Title: Homoserine O-succinyltransferase (metXS) in Pseudomonas putida

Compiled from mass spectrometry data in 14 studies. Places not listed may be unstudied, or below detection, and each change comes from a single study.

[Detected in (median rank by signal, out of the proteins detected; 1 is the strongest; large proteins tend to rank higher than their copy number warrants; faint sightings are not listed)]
cultured cells	rank 1100 of 2100 (14 studies, middle half 960 to 1200)

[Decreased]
fleQ deletion vs parent strain, in engineered Pseudomonas putida KT2440 strain 2162 cells: 1.7x (n=4)
gacA deletion vs parent strain, in engineered Pseudomonas putida KT2440 strain 2162 cells: 1.8x (n=4)
48 h vs 8 h in deepwell plates, in Pseudomonas putida KT2440 engineered strain 2595: 1.6x (n=3)